# Dorsal root ganglion proteome of adult female mice 10 days after spared nerve injury versus sham surgery

In the spared nerve injury model, two of the three terminal branches of the sciatic nerve (tibial and common peroneal) are ligated and cut, while the sural branch is spared. The result is long-lasting pain hypersensitivity. Whole L3–L5 dorsal root ganglia, which contain the sensory neuron cell bodies for these nerves plus glia and immune cells, were collected from 12-week-old females. Controls had sham surgery.

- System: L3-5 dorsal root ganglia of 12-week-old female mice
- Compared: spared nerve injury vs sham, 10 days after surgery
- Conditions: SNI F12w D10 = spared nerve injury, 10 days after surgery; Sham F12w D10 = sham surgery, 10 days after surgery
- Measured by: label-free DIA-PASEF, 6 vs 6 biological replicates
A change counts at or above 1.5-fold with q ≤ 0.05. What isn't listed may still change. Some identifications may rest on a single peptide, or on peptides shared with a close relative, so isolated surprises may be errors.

Of 9780 proteins compared, 34 were higher and none lower in “SNI F12w D10” than in “Sham F12w D10”.

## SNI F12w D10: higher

| Gene | Description | Fold | Consistent replicates |
| --- | --- | --- | --- |
| Col4a3 | Collagen alpha-3(IV) chain | 3.2-fold | 5/5 |
| Gpr151 | G-protein coupled receptor 151 protein | 2.8-fold | 6/6 |
| Sez6l | Seizure 6-like protein | 2.4-fold | 6/6 |
| Nts | Neurotensin/neuromedin N | 2.2-fold | 5/5 |
| Arg2 | Arginase-2, mitochondrial | 2.1-fold | 6/6 |
| C1qa | Complement C1q subcomponent subunit A | 2.1-fold | 6/6 |
| C1qc | Complement C1q subcomponent subunit C | 2-fold | 6/6 |
| C1qb | Complement C1q subcomponent subunit B | 2-fold | 6/6 |
| Fcgr2 | Low affinity immunoglobulin gamma Fc region receptor II | 1.9-fold | 6/6 |
| Pde1a | Dual specificity calcium/calmodulin-dependent 3',5'-cyclic nucleotide phosphodiesterase 1A | 1.9-fold | 6/6 |
| Cyp1b1 | Cytochrome P450 1B1 | 1.8-fold | 6/6 |
| Rasgrf2 | Ras-specific guanine nucleotide-releasing factor 2 | 1.8-fold | 6/6 |
| Tnik | Traf2 and NCK-interacting protein kinase | 1.7-fold | 6/6 |
| Matk | Megakaryocyte-associated tyrosine-protein kinase | 1.7-fold | 4/4 |
| Gap43 | Neuromodulin | 1.7-fold | 6/6 |
| Hpgds | Hematopoietic prostaglandin D synthase | 1.7-fold | 6/6 |
| St6galnac4 | Alpha-N-acetyl-neuraminyl-2,3-beta-galactosyl-1,3-N-acetyl-galactosaminide alpha-2,6-sialyltransferase | 1.7-fold | 6/6 |
| Jun | Transcription factor Jun | 1.7-fold | 6/6 |
| Gfra1 | GDNF family receptor alpha-1 | 1.6-fold | 6/6 |
| Loxl2 | Lysyl oxidase homolog 2 | 1.6-fold | 6/6 |
| Lpxn | Leupaxin | 1.6-fold | 6/6 |
| Pitpnm3 | Membrane-associated phosphatidylinositol transfer protein 3 | 1.6-fold | 6/6 |
| Srxn1 | Sulfiredoxin-1 | 1.6-fold | 6/6 |
| Chst2 | Carbohydrate sulfotransferase 2 | 1.6-fold | 6/6 |
| Flrt3 | Leucine-rich repeat transmembrane protein FLRT3 | 1.6-fold | 6/6 |
| Sema6a | Semaphorin-6A | 1.6-fold | 6/6 |
| Stmn2 | Stathmin-2 | 1.5-fold | 6/6 |
| Tes | Testin | 1.5-fold | 6/6 |
| Tep1 | Telomerase protein component 1 | 1.5-fold | 6/6 |
| Myo10 | Unconventional myosin-X | 1.5-fold | 6/6 |
| Vgf | Neurosecretory protein VGF | 1.5-fold | 6/6 |
| Abca1 | Phospholipid-transporting ATPase ABCA1 | 1.5-fold | 6/6 |
| Cd180 | CD180 antigen | 1.5-fold | 6/6 |
| Vav1 | Proto-oncogene vav | 1.5-fold | 6/6 |

Neuronal regeneration markers rise, including Gpr151, Sez6l, Jun, Gap43, Gfra1 and stathmin-2. They are joined by immune-cell proteins such as the C1q subunits, the Fc gamma receptor, Cd180 and hematopoietic prostaglandin D synthase, pointing to macrophage recruitment. Collagen IV alpha-3 heads the list, which may reflect remodelling of basement membranes around neurons and vessels.